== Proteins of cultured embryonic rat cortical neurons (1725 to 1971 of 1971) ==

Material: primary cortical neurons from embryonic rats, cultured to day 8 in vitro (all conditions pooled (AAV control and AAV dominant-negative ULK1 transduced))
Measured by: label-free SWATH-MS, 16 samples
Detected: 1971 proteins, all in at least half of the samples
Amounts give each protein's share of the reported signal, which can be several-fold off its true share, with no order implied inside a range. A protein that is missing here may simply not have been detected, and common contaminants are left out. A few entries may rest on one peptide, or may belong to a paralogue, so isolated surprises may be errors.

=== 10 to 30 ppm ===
Aak1 – AP2-associated protein kinase 1
Abcd3 – ATP-binding cassette sub-family D member 3
Acox1 – Acyl-coenzyme A oxidase
Actr1b – ARP1 actin-related protein 1 homolog B (Yeast)
Afdn – Afadin
Agpat1 – 1-acyl-sn-glycerol-3-phosphate acyltransferase
Agpat3 – 1-acylglycerol-3-phosphate O-acyltransferase 3 (Predicted), isoform CRA_b
Agpat4 – 1-acyl-sn-glycerol-3-phosphate acyltransferase delta
Agtpbp1 – ATP/GTP binding protein 1 (Predicted), isoform CRA_a
Ahsa2 – Protein Ahsa2
Aifm1 – Apoptosis-inducing factor 1, mitochondrial
Akap7 – A-kinase anchor protein 7 isoforms delta and gamma
Akt3 – RAC-gamma serine/threonine-protein kinase
Aldh1l1 – Cytosolic 10-formyltetrahydrofolate dehydrogenase
Aldh3a2 – Aldehyde dehydrogenase
Anxa7 – Annexin
Arfip2 – Arfaptin-2
Arg2 – Arginase
Arhgef2 – Rho guanine nucleotide exchange factor 2
Arl2 – ADP-ribosylation factor-like 2, isoform CRA_a
Arl2bp – ADP-ribosylation factor-like protein 2-binding protein
Atp1a2 – Sodium/potassium-transporting ATPase subunit alpha-2
Bcl2l1 – Bcl-2-like protein 1
Blvra – Biliverdin reductase A
Camk2d – Calcium/calmodulin-dependent protein kinase type II subunit delta
Camk4 – Calcium/calmodulin-dependent protein kinase type IV
Camlg – Guided entry of tail-anchored proteins factor CAMLG
Ccdc88a – Protein Ccdc88a
Chordc1 – Cysteine and histidine-rich domain-containing protein 1
Cnpy3 – Protein Cnpy3
Comtd1 – Catechol-O-methyltransferase domain containing 1 (Predicted), isoform CRA_a
Copg2 – Coatomer subunit gamma
Csnk1a1 – Casein kinase 1, alpha 1, isoform CRA_d
Cst3 – Cystatin-C
Cul5 – Cullin 5
Cyb5b – Cytochrome b5 type B
Daam1 – Dishevelled associated activator of morphogenesis 1 (Predicted)
Dbn1 – Drebrin
Dhx29 – Protein Dhx29
Dmxl2 – Protein Dmxl2
Dpy30 – AIP1, isoform CRA_a
Eif6 – Eukaryotic translation initiation factor 6
Elp2 – Elongator complex protein 2
Enah – Enabled homolog (Drosophila)
Exoc4 – Exocyst complex component 4
Fmr1 – Fragile X mental retardation protein 1 homolog
Fnta – Farnesyltransferase, CAAX box, alpha
Fxr2 – Fxr2 protein
Fyn – Tyrosine-protein kinase Fyn
Gak – Cyclin-G-associated kinase
Galnt2 – Polypeptide N-acetylgalactosaminyltransferase
Gga3 – Golgi associated, gamma adaptin ear containing, ARF binding protein 3 (Predicted)
Gipc1 – PDZ domain-containing protein GIPC1
Gm2a – GM2 ganglioside activator
Gmpr2 – GMP reductase
Golga2 – Golgin subfamily A member 2
Gstm7 – Glutathione S-transferase Mu 7
Gtf2i – General transcription factor II-I
Gucy1a1 – Guanylate cyclase soluble subunit alpha-1
Hibadh – 3-hydroxyisobutyrate dehydrogenase, mitochondrial
Hist2h3c2 – Histone H3
Ide – Insulin-degrading enzyme
Kdelr2 – ER lumen protein-retaining receptor 2
Kifap3 – Protein Kifap3
Lamtor3 – Ragulator complex protein LAMTOR3
LOC100912534 – Protein LOC100912534
LOC102553099 – Protein LOC102553099
Map1lc3a – Microtubule-associated protein 1 light chain 3 alpha
Map2k4 – Protein Map2k4
Mcm6 – DNA helicase
Me2 – Malic enzyme
Mpc1 – Mitochondrial pyruvate carrier 1
Mrpl21 – Mitochondrial ribosomal protein L21 (Predicted), isoform CRA_a
Mt-nd4 – NADH-ubiquinone oxidoreductase chain 4
Mt3 – Metallothionein-3
Mvb12b – Protein Mvb12b
Naa30 – Protein Naa30
Nagk – N-acetyl-D-glucosamine kinase
Ncstn – Nicastrin
Ndrg2 – N-myc downstream regulated gene 2, isoform CRA_a
Ndufb8 – NADH dehydrogenase [ubiquinone] 1 beta subcomplex subunit 8, mitochondrial
Ndufs7 – NADH dehydrogenase (Ubiquinone) Fe-S protein 7
Nipsnap1 – 4-nitrophenylphosphatase domain and non-neuronal SNAP25-like protein homolog 1 (C. elegans), isoform CRA_b
Nme3 – Nucleoside diphosphate kinase
Nnt – Nicotinamide nucleotide transhydrogenase
Nt5dc3 – Protein Nt5dc3
Nudcd1 – Protein Nudcd1
Nudcd3 – Protein Nudcd3
Nup155 – Nuclear pore complex protein Nup155
Nup93 – Nuclear pore complex protein Nup93
Ogfr – Ogfr protein
Oxa1l – Protein Oxa1l
Pacs1 – Phosphofurin acidic cluster sorting protein 1
Paip1 – Polyadenylate binding protein-interacting protein 1 (Predicted)
Pcca – Propionyl-CoA carboxylase alpha chain, mitochondrial
Pcdhac2 – Cadherin-related neuronal receptor c2
Pdcd10 – Programmed cell death protein 10
Pde10a – cAMP and cAMP-inhibited cGMP 3',5'-cyclic phosphodiesterase 10A
Pef1 – Peflin
Plppr1 – Uncharacterized protein
Pmpca – Mitochondrial-processing peptidase subunit alpha
Ppm1e – Protein phosphatase 1E
Ppp1r12a – Protein phosphatase 1 regulatory subunit 12A
Ppp1r14b – Protein phosphatase 1 regulatory subunit 14B
Ppp4r2 – Protein Ppp4r2
Prkca – Protein kinase C
Prpsap1 – Phosphoribosyl pyrophosphate synthase-associated protein 1
Prrc1 – Protein PRRC1
Psme3 – Glucose-6-phosphatase
Ptpn1 – Tyrosine-protein phosphatase non-receptor type 1
Pycr2 – Pyrroline-5-carboxylate reductase 2
Q4G008 – Uncharacterized protein KIAA0930 homolog
Rab12 – Ras-related protein Rab-12
Rab3c – Ras-related protein Rab-3C
Rab5a – Ras-related protein Rab-5A
Rabgef1 – Protein Rabgef1
Rbm4 – Protein Rbm4
RGD1305587 – Protein RGD1305587
RGD1306148 – Protein AI314180
Rpl15 – Large ribosomal subunit protein eL15
Rpl3 – Large ribosomal subunit protein uL3
Rptor – Protein Rptor
Rrm1 – Ribonucleoside-diphosphate reductase
Sar1a – Protein Ppa1
Sdc3 – Syndecan
Sec24b – Protein Sec24b
Sfxn5 – Sideroflexin-5
Sh3glb2 – Endophilin-B2
Slc25a51 – Mitochondrial nicotinamide adenine dinucleotide transporter SLC25A51
Slc27a4 – Protein Slc27a4
Slirp – Protein Slirp
Smc1a – Structural maintenance of chromosomes protein
Snap91 – Clathrin coat assembly protein AP180
Sqstm1 – Sequestosome-1
Srgap1 – Protein Srgap1
Srp19 – Protein Srp19
Srp72 – Signal recognition particle subunit SRP72
Srpk3 – Protein Srpk3
Ss18l1 – Calcium-responsive transcription coactivator
Sssca1 – Mammary tumor virus receptor 2, isoform CRA_a
Strn3 – Striatin-3
Sult4a1 – Sulfotransferase 4A1
Syap1 – Protein Syap1
Syt11 – Synaptotagmin XI
Tbl2 – Protein Tbl2
Tbr1 – Protein Tbr1
Tceal5 – Protein NEWGENE_1594149
Tdg – Protein Tdg
Tm7sf2 – Protein Tm7sf2
Tpr – Nucleoprotein TPR
Trim67 – Protein Trim67
Tspan14 – Tetraspanin
Ubl4a – Ubiquitin-like protein 4A
Vamp4 – Protein Vamp4
Vat1l – Protein Vat1l
Vcl – Vinculin
Vps18 – Protein Vps18
Vps51 – Protein Vps51
Wdfy1 – Protein Wdfy1
Xrn2 – 5'-3' exoribonuclease 2 (Predicted), isoform CRA_a
Ythdf1 – Protein Ythdf1
Zwint – Outer kinetochore KNL1 complex subunit ZWINT

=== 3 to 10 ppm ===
Abl2 – Tyrosine-protein kinase
Acsl1 – Long-chain-fatty-acid--CoA ligase 1
Adra2a – Alpha-2A adrenergic receptor
Agrn – Agrin
Akap12 – A kinase (PRKA) anchor protein (Gravin) 12, isoform CRA_b
Alyref – Protein Alyref
Apc – Adenomatosis polyposis coli, isoform CRA_a
Arf5 – ADP-ribosylation factor 5
Arl1 – ADP-ribosylation factor-like protein 1
Arrb1 – Beta-arrestin-1
Bcas1 – Breast carcinoma-amplified sequence 1 homolog
Bcs1l – BCS1-like (Yeast)
Carhsp1 – Calcium-regulated heat stable protein 1
Caskin1 – Caskin-1
Chmp5 – Charged multivesicular body protein 5
Cnot3 – Protein Cnot3
Cntnap4 – Protein Cntnap4
Cttnbp2 – Cortactin-binding protein 2
Eif3j – Eukaryotic translation initiation factor 3 subunit J
Epb41l3 – Erythrocyte protein band 4.1-like 3, isoform CRA_d
Faf2 – FAS-associated factor 2
Fam3c – Protein FAM3C
Gcshl1 – Glycine cleavage system H protein
Ggh – Gamma-glutamyl hydrolase
Gmppb – GDP-mannose pyrophosphorylase B (Predicted), isoform CRA_a
Gpc4 – Glypican 4
Gpx4 – Glutathione peroxidase
Hepacam – Protein Hepacam
Hsbp1 – Heat shock factor-binding protein 1
Ids – Protein Ids
Irf2bpl – Interferon regulatory factor 2-binding protein-like
Jup – Junction plakoglobin
Kalrn – Kalirin
Kdelr1 – ER lumen protein-retaining receptor 1
Kpna1 – Importin subunit alpha
LOC100360647 – 40S ribosomal protein S30
LOC103692171 – Protein LOC103692171
LOC691716 – Small ribosomal subunit protein uS8
Luc7l3 – Protein Luc7l3
Madd – MAP kinase-activating death domain protein
Mt-nd2 – NADH-ubiquinone oxidoreductase chain 2
Papss1 – Protein Papss1
Pcdh1 – Protein Pcdh1
Pde2a – cGMP-dependent 3',5'-cyclic phosphodiesterase
Pelo – Protein pelota homolog
Pes1 – Pescadillo homolog
Ppp1r1b – Protein phosphatase 1 regulatory subunit 1B
Prkcb – Protein kinase C
Prps2 – Ribose-phosphate pyrophosphokinase 2
Ptdss2 – Phosphatidylserine synthase 2
Rab23 – Protein Rab23
Rapgef1 – Protein Rapgef1
Ripor2 – Rho family-interacting cell polarization regulator 2
Rnf14 – Protein Rnf14
Robo2 – Protein Robo2
Rwdd1 – RWD domain-containing protein 1
Sart3 – Protein Sart3
Scaper – Protein Scaper
Sestd1 – Protein Sestd1
Shroom2 – Protein Shroom2
Slc11a2 – Natural resistance-associated macrophage protein 2
Slc39a7 – Zinc transporter SLC39A7
Spcs2 – Protein Spcs2
Spryd4 – SPRY domain-containing protein 4
Strn – RCG61894, isoform CRA_a
Tmed9 – Transmembrane emp24 domain-containing protein 9
Tmem14c – RCG44002, isoform CRA_a
Tnpo3 – Protein Tnpo3
Tppp – Tubulin polymerization-promoting protein
Tsc22d1 – TSC22 domain family protein 1
Tsnax – Translin-associated protein X
Tspan6 – Tetraspanin
Uprt – Protein Uprt
Vps53 – Protein Vps53
Wdr77 – Methylosome protein WDR77
Zfand2b – AN1-type zinc finger protein 2B

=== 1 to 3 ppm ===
Akap8 – A kinase (PRKA) anchor protein 8
Asph – Protein Asph
Atxn2 – Protein Atxn2
Bmerb1 – bMERB domain-containing protein 1
Kpna4 – Importin subunit alpha
Maged1 – Melanoma-associated antigen D1
Pcdh10 – Protein Pcdh10
S100a1 – Protein S100-A1
Sparcl1 – SPARC-like 1 (Mast9, hevin), isoform CRA_a